**PAXBP1 PAX3 and PAX7 binding protein 1 in Sus scrofa**

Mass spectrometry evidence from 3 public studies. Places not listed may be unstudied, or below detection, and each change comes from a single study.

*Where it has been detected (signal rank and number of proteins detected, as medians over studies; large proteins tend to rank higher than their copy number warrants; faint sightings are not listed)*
granulosa cells; rank 2200 of 3100 (1 study)
lung; rank 3700 of 6100 (1 study)
pancreatic ductal organoids; rank 4900 of 8300 (1 study)